Candida albicans MNN4

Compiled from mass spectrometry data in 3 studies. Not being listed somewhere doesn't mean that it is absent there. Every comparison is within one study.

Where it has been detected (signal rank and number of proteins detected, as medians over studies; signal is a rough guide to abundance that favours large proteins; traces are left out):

cultured cells	rank 1900 of 3900 (2 studies, 1500 to 2200)

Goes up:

Lee medium vs YNB minimal medium, in Candida albicans SC5314 cells: 2.5× (n=4)

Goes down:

YNB-NAG vs YNB minimal medium, in Candida albicans SC5314 cells: 2.6× (n=4)
60 min copper stress vs before copper, wild type, in Candida albicans cells: 1.6× (n=2)